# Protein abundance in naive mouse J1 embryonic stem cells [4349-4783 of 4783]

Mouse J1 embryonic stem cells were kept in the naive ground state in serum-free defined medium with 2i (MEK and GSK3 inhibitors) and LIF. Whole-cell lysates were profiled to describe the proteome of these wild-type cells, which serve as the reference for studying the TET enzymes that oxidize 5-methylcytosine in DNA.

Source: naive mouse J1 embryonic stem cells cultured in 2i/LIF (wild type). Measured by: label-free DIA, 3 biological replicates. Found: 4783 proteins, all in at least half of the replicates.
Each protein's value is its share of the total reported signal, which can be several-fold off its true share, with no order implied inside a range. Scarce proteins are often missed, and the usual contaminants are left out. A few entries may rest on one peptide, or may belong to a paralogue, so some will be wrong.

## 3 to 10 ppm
- 2410002F23Rik RIKEN cDNA 2410002F23 gene
- 5730507C01Rik RIKEN cDNA 5730507C01 gene
- Aar2 Protein AAR2 homolog
- Abhd10 Palmitoyl-protein thioesterase ABHD10, mitochondrial
- Abhd14b Putative protein-lysine deacylase ABHD14B
- Abitram Protein Abitram
- Abl1 Tyrosine-protein kinase ABL1
- Acadvl Very long-chain specific acyl-CoA dehydrogenase, mitochondrial
- Adgrl2 Adhesion G protein-coupled receptor L2
- Aftph Aftiphilin
- Agpat2 1-acyl-sn-glycerol-3-phosphate acyltransferase beta
- Akap9 A-kinase anchor protein 9
- Akt1 RAC-alpha serine/threonine-protein kinase
- Aldh5a1 Succinate-semialdehyde dehydrogenase, mitochondrial
- Alg2 Alpha-1,3/1,6-mannosyltransferase ALG2
- Alkbh3 Alpha-ketoglutarate-dependent dioxygenase alkB homolog 3
- Alkbh8 tRNA (carboxymethyluridine(34)-5-O)-methyltransferase ALKBH8
- Amotl2 Angiomotin-like protein 2
- Anapc10 Anaphase-promoting complex subunit 10
- Anapc5 Anaphase-promoting complex subunit 5
- Ankrd13a Ankyrin repeat domain-containing protein 13A
- Ano6 Anoctamin-6
- Anxa3 Annexin A3
- Arfip2 Arfaptin-2
- Arfrp1 ADP-ribosylation factor-related protein 1
- Arhgap8 Rho GTPase-activating protein 8
- Arid3a AT-rich interactive domain-containing protein 3A
- Arl2bp ADP-ribosylation factor-like protein 2-binding protein
- Arrb2 Beta-arrestin-2
- Asap2 Arf-GAP with SH3 domain, ANK repeat and PH domain-containing protein 2
- Ascc1 Activating signal cointegrator 1 complex subunit 1
- Asnsd1 Asparagine synthetase domain containing 1
- Atg12 Ubiquitin-like protein ATG12
- Atm Serine-protein kinase ATM
- Atp5mc2/Atp5mc3/Atp5mc1 ATP synthase F(0) complex subunit C2, mitochondrial
- Aurka Aurora kinase A
- Basp1 Brain acid soluble protein 1
- Baz2b Bromodomain adjacent to zinc finger domain protein 2B
- Bbc3 Bcl-2-binding component 3
- Bckdk Branched-chain alpha-ketoacid dehydrogenase kinase
- Bcl7a B-cell CLL/lymphoma 7 protein family member A
- Bin2 Bridging integrator 2
- Bloc1s4 Biogenesis of lysosome-related organelles complex 1 subunit 4
- Bphl Serine hydrolase BPHL
- Brd7 Bromodomain-containing protein 7
- Bri3bp BRI3-binding protein
- Brwd1 Bromodomain and WD repeat-containing protein 1
- Bst2 Bone marrow stromal antigen 2
- C130073F10Rik RIKEN cDNA C130073F10 gene
- Cactin Splicing factor Cactin
- Cadm1 Cell adhesion molecule 1
- Camk1 Calcium/calmodulin-dependent protein kinase type 1
- Cand2 Cullin-associated NEDD8-dissociated protein 2
- Casp2 Caspase-2
- Castor2/Castor1 Cytosolic arginine sensor for mTORC1 subunit 2
- Ccdc51 Mitochondrial potassium channel
- Ccdc88c Protein Daple
- Cdc20 Cell division cycle protein 20 homolog
- Cdca2 Cell division cycle-associated protein 2
- Cdkn1b Cyclin-dependent kinase inhibitor 1B
- Cebpzos Protein CEBPZOS
- Cenpe Centromere-associated protein E
- Cenpf Centromere protein F
- Cenpu Centromere protein U
- Cep131 Centrosomal protein of 131 kDa
- Cep170 Centrosomal protein of 170 kDa
- Cep192 Centrosomal protein 192
- Cep78 Centrosomal protein of 78 kDa
- Cep97 Centrosomal protein of 97 kDa
- Cers4 Ceramide synthase 4
- Cfap418 Cilia- and flagella-associated protein 418
- Cgn Cingulin
- Cgnl1 Cingulin-like protein 1
- Ciao2a Cytosolic iron-sulfur assembly component 2A
- Ciao3 Cytosolic iron-sulfur assembly component 3
- Ckap2l Cytoskeleton-associated protein 2-like
- Clgn Calmegin
- Clk1 Dual specificity protein kinase CLK1
- Cnot7 CCR4-NOT transcription complex subunit 7
- Cnp 2',3'-cyclic-nucleotide 3'-phosphodiesterase
- Cog2 Conserved oligomeric Golgi complex subunit 2
- Comt Catechol O-methyltransferase
- Coq4 Ubiquinone biosynthesis protein COQ4 homolog, mitochondrial
- Coq5 2-methoxy-6-polyprenyl-1,4-benzoquinol methylase, mitochondrial
- Cstf2t Cleavage stimulation factor subunit 2 tau variant
- Cthrc1 Collagen triple helix repeat-containing protein 1
- Cttnbp2nl CTTNBP2 N-terminal-like protein
- Cyp20a1 Cytochrome P450 20A1
- Dapk3 Death-associated protein kinase 3
- Dbn1 Drebrin
- Dcun1d3 DCN1-like protein 3
- Dennd6a Protein DENND6A
- Dgcr8 Microprocessor complex subunit DGCR8
- Dnajc5 DnaJ homolog subfamily C member 5
- Dnttip1 Deoxynucleotidyltransferase terminal-interacting protein 1
- Dock1 Dedicator of cytokinesis protein 1
- Dpp9 Dipeptidyl peptidase 9
- Dpysl5 Dihydropyrimidinase-related protein 5
- Drosha Ribonuclease 3
- Dsg2 Desmoglein-2
- Dus3l tRNA-dihydrouridine(47) synthase [NAD(P)(+)]
- Dzip3 E3 ubiquitin-protein ligase DZIP3
- Ears2 Nondiscriminating glutamyl-tRNA synthetase EARS2, mitochondrial
- Edem3 ER degradation-enhancing alpha-mannosidase-like protein 3
- Edrf1 Erythroid differentiation-related factor 1
- Eef1akmt4-Ece2/Eef1akmt4 EEF1AKMT4-ECE2 readthrough transcript protein
- Ehmt2 Histone-lysine N-methyltransferase EHMT2
- Eif2ak3 Eukaryotic translation initiation factor 2-alpha kinase 3
- Endog Endonuclease G, mitochondrial
- Enox1 Ecto-NOX disulfide-thiol exchanger 1
- Epc1 Enhancer of polycomb homolog 1
- Ephb4 Ephrin type-B receptor 4
- Eps15 Epidermal growth factor receptor substrate 15
- Ercc1 DNA excision repair protein ERCC-1
- Exog Nuclease EXOG, mitochondrial
- Fancd2 Fanconi anemia group D2 protein homolog
- Fcho2 F-BAR domain only protein 2
- Fdx1 Adrenodoxin, mitochondrial
- Fez2 Fasciculation and elongation protein zeta-2
- Fhip1b FHF complex subunit HOOK-interacting protein 1B
- Fhl3 Four and a half LIM domains protein 3
- Fiz1 Flt3-interacting zinc finger protein 1
- Fkbpl FK506-binding protein-like
- Fn3krp Ketosamine-3-kinase
- Fndc3a Fibronectin type-III domain-containing protein 3A
- Folr1 Folate receptor alpha
- Foxk2 Forkhead box protein K2
- Foxn3 Forkhead box protein N3
- Fuom Fucose mutarotase
- Galnt1 Polypeptide N-acetylgalactosaminyltransferase 1
- Gcc2 GRIP and coiled-coil domain-containing protein 2
- Gemin4 Gem (Nuclear organelle) associated protein 4
- Gja1 Gap junction alpha-1 protein
- Gm6871 Predicted gene 6871
- Golga3 Golgin A3
- Golga5 Golgin subfamily A member 5
- Golm2 Protein GOLM2
- Golph3l Golgi phosphoprotein 3-like
- Gosr2 Golgi SNAP receptor complex member 2
- Gpatch1 G patch domain-containing protein 1
- Gpatch8 G patch domain-containing protein 8
- Gprc5a Retinoic acid-induced protein 3
- Gps2 G protein pathway suppressor 2
- Gpx2 Glutathione peroxidase 2
- Grb10 Growth factor receptor-bound protein 10
- Grb7 Growth factor receptor-bound protein 7
- Grhl2 Grainyhead-like protein 2 homolog
- Gstt3 Glutathione S-transferase theta-3
- Gtf2h3 General transcription factor IIH subunit 3
- Gtf3c1 General transcription factor 3C polypeptide 1
- Gxylt1 Glucoside xylosyltransferase 1
- H2-K1/H2-D1 H-2 class I histocompatibility antigen, K-B alpha chain
- Hemk2 Methyltransferase HEMK2
- Hmgn2 Non-histone chromosomal protein HMG-17
- Hmgxb4 High mobility group protein 2-like 1
- Hsf1 Heat shock factor protein 1
- Ibtk Inhibitor of Bruton tyrosine kinase
- Ice2 Little elongation complex subunit 2
- Ift46 Intraflagellar transport protein 46 homolog
- Igfbp2 Insulin-like growth factor-binding protein 2
- Ina Alpha-internexin
- Ing1 Inhibitor of growth protein 1
- Ino80b INO80 complex subunit B
- Ints10 Integrator complex subunit 10
- Ints5 Integrator complex subunit 5
- Irgm1 Immunity-related GTPase family M protein 1
- Irgq Immunity-related GTPase family Q protein
- Itch E3 ubiquitin-protein ligase Itchy
- Itga3 Integrin alpha-3
- Itpka Inositol-trisphosphate 3-kinase A
- Jade3 Protein Jade-3
- Kansl2 KAT8 regulatory NSL complex subunit 2
- Kat5 Histone acetyltransferase KAT5
- Khdc4 KH homology domain-containing protein 4
- Khdrbs3 KH domain-containing, RNA-binding, signal transduction-associated protein 3
- Kif13a Kinesin-like protein KIF13A
- Kif14 Kinesin-like protein KIF14
- Kif21a Kinesin-like protein KIF21A
- Kifc5b Kinesin-like protein
- Klc3 Kinesin light chain 3
- Klf16 Krueppel-like factor 16
- L3mbtl3 Lethal(3)malignant brain tumor-like protein 3
- Lad1 Ladinin-1
- Lama5 Laminin subunit alpha-5
- Ldb1 LIM domain-binding protein 1
- Leng8 Leukocyte receptor cluster (LRC) member 8
- Lims1 LIM and senescent cell antigen-like-containing domain protein
- Lin9 Protein lin-9 homolog
- Llgl1 Lethal(2) giant larvae protein homolog 1
- Lpin3 Phosphatidate phosphatase LPIN3
- Lrp2 Low-density lipoprotein receptor-related protein 2
- Maged1 Melanoma-associated antigen D1
- Manba Beta-mannosidase
- Map4k5 Mitogen-activated protein kinase kinase kinase kinase 5
- Mapk7 Mitogen-activated protein kinase 7
- Mavs Mitochondrial antiviral-signaling protein
- Mcph1 Microcephalin
- Med11 Mediator of RNA polymerase II transcription subunit 11
- Med12 Mediator of RNA polymerase II transcription subunit 12
- Med24 Mediator of RNA polymerase II transcription subunit 24
- Mef2d Myocyte-specific enhancer factor 2D
- Mff Mitochondrial fission factor
- Mideas Mitotic deacetylase associated SANT domain protein
- Mios GATOR2 complex protein MIOS
- Mis12 Protein MIS12 homolog
- Mis18a Protein Mis18-alpha
- Mkrn1 E3 ubiquitin-protein ligase makorin-1
- Mlst8 Target of rapamycin complex subunit LST8
- Mmab Corrinoid adenosyltransferase MMAB
- Mocs2 Molybdopterin synthase sulfur carrier subunit
- Mplkip M-phase-specific PLK1-interacting protein
- Mrm1 rRNA methyltransferase 1, mitochondrial
- Mrpl33 Large ribosomal subunit protein bL33m
- Mrpl51 Large ribosomal subunit protein mL51
- Mrps18b Small ribosomal subunit protein mS40
- Mrps30 Large ribosomal subunit protein mL65
- Mt1 Metallothionein-1
- Mt2 Metallothionein-2
- Mtmr3 Phosphatidylinositol-3,5-bisphosphate 3-phosphatase MTMR3
- Mtmr7 Phosphatidylinositol-3-phosphate phosphatase MTMR7
- Myo6 Unconventional myosin-VI
- N4bp3 NEDD4-binding protein 3
- Naa38 N-alpha-acetyltransferase 38, NatC auxiliary subunit
- Naprt Nicotinate phosphoribosyltransferase
- Nat9 Alpha/beta-tubulin-N-acetyltransferase 9
- Nav1 Neuron navigator 1
- Nedd4l E3 ubiquitin-protein ligase NEDD4-like
- Nefl Neurofilament light polypeptide
- Nf2 Merlin
- Nfx1 Transcriptional repressor NF-X1
- Nlrp4f NLR family, pyrin domain containing 4F
- Nme4 Nucleoside diphosphate kinase, mitochondrial
- Noa1 Nitric oxide-associated protein 1
- Nrbf2 Nuclear receptor-binding factor 2
- Nrbp1 Nuclear receptor-binding protein
- Nrde2 Nuclear exosome regulator NRDE2
- Nsrp1 Nuclear speckle splicing regulatory protein 1
- Nthl1 Endonuclease III-like protein 1
- Nudt10/Nudt11/Nudt4 Diphosphoinositol polyphosphate phosphohydrolase 3-alpha
- Ogfr Opioid growth factor receptor
- Or2ag1b Olfactory receptor family 2 subfamily AG member 1B
- Orc6 Origin recognition complex subunit 6
- Osbpl8 Oxysterol-binding protein-related protein 8
- Oxr1 Oxidation resistance protein 1
- P3h2 Prolyl 3-hydroxylase 2
- Pabir2 PABIR family member 2
- Pask PAS domain-containing serine/threonine-protein kinase
- Pced1a/Pced1b PC-esterase domain-containing protein 1A
- Pcsk6 Proprotein convertase subtilisin/kexin type 6
- Pdp2 [Pyruvate dehydrogenase [acetyl-transferring]]-phosphatase 2, mitochondrial
- Peg10 Retrotransposon-derived protein PEG10
- Pgs1 CDP-diacylglycerol--glycerol-3-phosphate 3-phosphatidyltransferase, mitochondrial
- Pikfyve 1-phosphatidylinositol 3-phosphate 5-kinase
- Pimreg Protein PIMREG
- Pithd1 PITH domain-containing protein 1
- Pitpnc1 Cytoplasmic phosphatidylinositol transfer protein 1
- Plch1 1-phosphatidylinositol 4,5-bisphosphate phosphodiesterase eta-1
- Pls1 Plastin-1
- Plxna1 Plexin-A1
- Polr2m DNA-directed RNA polymerase II subunit GRINL1A
- Ppfia1 Ppfia1 protein
- Ppil2 RING-type E3 ubiquitin-protein ligase PPIL2
- Ppp1r12c Protein phosphatase 1 regulatory subunit 12C
- Ppp1r13l RelA-associated inhibitor
- Prcp Lysosomal Pro-X carboxypeptidase
- Prmt6 Protein arginine N-methyltransferase 6
- Prmt9 Protein arginine N-methyltransferase 9
- Prodh Proline dehydrogenase 1, mitochondrial
- Prorp Mitochondrial ribonuclease P catalytic subunit
- Prox1 Prospero homeobox protein 1
- Pten Phosphatidylinositol 3,4,5-trisphosphate 3-phosphatase and dual-specificity protein phosphatase PTEN
- Ptges2 Prostaglandin E synthase 2
- Ptprk Receptor-type tyrosine-protein phosphatase kappa
- Pttg1 Securin
- Pus3 tRNA pseudouridine(38/39) synthase
- Q3TTL0 Uncharacterized protein C3orf38 homolog
- Q91WD4 UPF0415 protein C7orf25 homolog
- Q9D7E4 UPF0449 protein C19orf25 homolog
- Rab11fip5 Rab11 family-interacting protein 5
- Rab35 Ras-related protein Rab-35
- Rab3ip Rab-3A-interacting protein
- Rad50 DNA repair protein RAD50
- Rad54l DNA repair and recombination protein RAD54-like
- Ralbp1 RalA-binding protein 1
- Rbis Ribosomal biogenesis factor
- Rbl1 Retinoblastoma-like protein 1
- Rbm47 RNA-binding protein 47
- Rchy1 RING finger and CHY zinc finger domain-containing protein 1
- Rdh13 Retinol dehydrogenase 13
- Reep5 Receptor expression-enhancing protein
- Resf1 Retroelement silencing factor 1
- Rfx2 DNA-binding protein RFX2
- Rhox5 Homeobox protein Rhox5
- Rhpn2 Rhophilin-2
- Ripk1 Receptor-interacting serine/threonine-protein kinase 1
- Rlim E3 ubiquitin-protein ligase RLIM
- Rnf169 E3 ubiquitin-protein ligase RNF169
- Rnf4 E3 ubiquitin-protein ligase RNF4
- Rnpc3 RNA-binding region-containing protein 3
- RO60 RNA-binding protein Ro60
- Rpp25l Ribonuclease P protein subunit p25-like protein
- Rps6ka6 Ribosomal protein S6 kinase alpha-6
- Rpusd3 Mitochondrial mRNA pseudouridine synthase Rpusd3
- Rrn3 RNA polymerase I-specific transcription initiation factor RRN3
- Rtf2 Replication termination factor 2
- Rxrb Retinoic acid receptor RXR-beta
- S100a10 Protein S100-A10
- Sec24d SEC24 homolog D, COPII coat complex component
- Secisbp2 Selenocysteine insertion sequence-binding protein 2
- Shroom2 Protein Shroom2
- Shroom3 Protein Shroom3
- Slc25a10 Mitochondrial dicarboxylate carrier
- Slc38a4 Sodium-coupled neutral amino acid transporter 4
- Slc39a10 Zinc transporter ZIP10
- Slc6a6 Sodium- and chloride-dependent taurine transporter
- Slfn9 Schlafen family member 9
- Smyd3 Histone-lysine N-methyltransferase SMYD3
- Snap47 Synaptosomal-associated protein 47
- Soat1 Sterol O-acyltransferase 1
- Sorbs1 Sorbin and SH3 domain-containing protein 1
- Sp3 Transcription factor Sp3
- Spdl1 Protein Spindly
- Specc1l Cytospin-A
- Spin1 Spindlin-1
- Spint1 Kunitz-type protease inhibitor 1
- Sptbn2 Spectrin beta chain
- Spty2d1 Protein SPT2 homolog
- Sqle Squalene monooxygenase
- Srxn1 Sulfiredoxin-1
- Ssbp3 Single-stranded DNA-binding protein 3
- Stard5 StAR-related lipid transfer protein 5
- Stat5b Signal transducer and activator of transcription 5B
- Stx7 Syntaxin-7
- Sun2 SUN domain-containing protein 2
- Surf2 Surfeit locus protein 2
- Tacc1 Transforming acidic coiled-coil-containing protein 1
- Taf1c TATA box-binding protein-associated factor RNA polymerase I subunit C
- Taf4b Transcription initiation factor TFIID subunit 4B
- Tars3 Threonine--tRNA ligase 2, cytoplasmic
- Tatdn1 Deoxyribonuclease TATDN1
- Tcf25 Ribosome quality control complex subunit TCF25
- Tefm Transcription elongation factor, mitochondrial
- Tex9 Testis-expressed protein 9
- Tgm2 Protein-glutamine gamma-glutamyltransferase 2
- Thap11 THAP domain-containing protein 11
- Thg1l Probable tRNA(His) guanylyltransferase
- Timm21 Mitochondrial import inner membrane translocase subunit Tim21
- Tm7sf3 Transmembrane 7 superfamily member 3
- Tmbim6 Bax inhibitor 1
- Tmem201 Transmembrane protein 201
- Tmppe Transmembrane protein with metallophosphoesterase domain
- Tnrc6b Trinucleotide repeat-containing gene 6B protein
- Top3a DNA topoisomerase 3-alpha
- Trappc11 Trafficking protein particle complex subunit 11
- Trip6 Thyroid receptor-interacting protein 6
- Trmt13 tRNA:m(4)X modification enzyme TRM13 homolog
- Ttc9c Tetratricopeptide repeat protein 9C
- Tusc3 Dolichyl-diphosphooligosaccharide--protein glycosyltransferase subunit TUSC3
- Tut4 Terminal uridylyltransferase 4
- Tyw1 S-adenosyl-L-methionine-dependent tRNA 4-demethylwyosine synthase TYW1
- Ube2h Ubiquitin-conjugating enzyme E2 H
- Unc119 Protein unc-119 homolog A
- Urb2 URB2 ribosome biogenesis 2 homolog (S. cerevisiae)
- Urm1 Ubiquitin-related modifier 1
- Usp16 Ubiquitin carboxyl-terminal hydrolase 16
- Usp22 Ubiquitin carboxyl-terminal hydrolase 22
- Usp37 Ubiquitin carboxyl-terminal hydrolase 37
- Usp38 Ubiquitin carboxyl-terminal hydrolase 38
- Utp14b U3 small nucleolar RNA-associated protein 14 homolog B
- Uvrag UV radiation resistance-associated protein
- Vamp7 Vesicle-associated membrane protein 7
- Vangl2 Vang-like protein 2
- Vps26b Vacuolar protein sorting-associated protein 26B
- Vps26c Vacuolar protein sorting-associated protein 26C
- Vps41 Vacuolar protein sorting-associated protein 41 homolog
- Vrk3 Serine/threonine-protein kinase VRK3
- Vrtn Vertnin
- Wdr37 WD repeat-containing protein 37
- Wdr44 WD repeat-containing protein 44
- Wdr45b WD repeat domain phosphoinositide-interacting protein 3
- Yipf5 Protein YIPF5
- Zc3h8 Zinc finger CCCH domain-containing protein 8
- Zfand3 AN1-type zinc finger protein 3
- Zfand6 AN1-type zinc finger protein 6
- Zfp532 Zinc finger protein 532
- Zfp980 Zinc finger protein 980
- Zfp998 Zinc finger protein 998
- Zmym3 Zinc finger MYM-type protein 3
- Zmynd11 Zinc finger MYND domain-containing protein 11
- Znf143 Zinc finger protein 143
- Znf263 Zinc finger protein 263
- Znf326 DBIRD complex subunit ZNF326
- Znf330 Zinc finger protein 330
- Znf385a Zinc finger protein 385A
- Znf451 E3 SUMO-protein ligase ZNF451
- Znf467 Zinc finger protein 467
- Znf518b Zinc finger protein 518B
- Znf568 Zinc finger protein 568
- Znf592 Zinc finger protein 592
- Zyx Zyxin

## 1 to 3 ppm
- Crabp2 Cellular retinoic acid-binding protein 2
- Epb41l5 Band 4.1-like protein 5
- Ercc6 DNA excision repair protein ERCC-6
- Ethe1 Persulfide dioxygenase ETHE1, mitochondrial
- Ezh1 Histone-lysine N-methyltransferase EZH1
- Ift22 Intraflagellar transport protein 22 homolog
- Lef1 Lymphoid enhancer-binding factor 1
- Lin28b Protein lin-28 homolog B
- Lpin1 Phosphatidate phosphatase LPIN1
- Lpp Lipoma-preferred partner homolog
- Mlx Max-like protein X
- Msrb2 Methionine-R-sulfoxide reductase B2, mitochondrial
- Otx2 Homeobox protein OTX2
- Pank4 4'-phosphopantetheine phosphatase
- Pgam2 Phosphoglycerate mutase 2
- Pramel30 PRAME like 30
- Prph Peripherin
- Psmb10 Proteasome subunit beta type-10
- Rfx7 DNA-binding protein RFX7
- Rmdn1 Regulator of microtubule dynamics protein 1
- S100a6 Protein S100-A6
- Sall2 Sal-like protein 2
- Serhl Serine hydrolase-like protein
- Supt3 SPT3, SAGA and STAGA complex component
- Telo2 Telomere length regulation protein TEL2 homolog
- Tspan14 Tetraspanin-14
- Ube2t Ubiquitin-conjugating enzyme E2 T
- Vcpkmt Protein N-lysine methyltransferase METTL21D
- Wdr73 Integrator complex assembly factor WDR73
- Zfp950 Zinc finger protein 950
- Zfp977 Zinc finger protein 977
- Zgrf1 5'-3' DNA helicase ZGRF1
- Zik1 Zinc finger protein interacting with ribonucleoprotein K
- Znf511 Zinc finger protein 511
- Zzz3 ZZ-type zinc finger-containing protein 3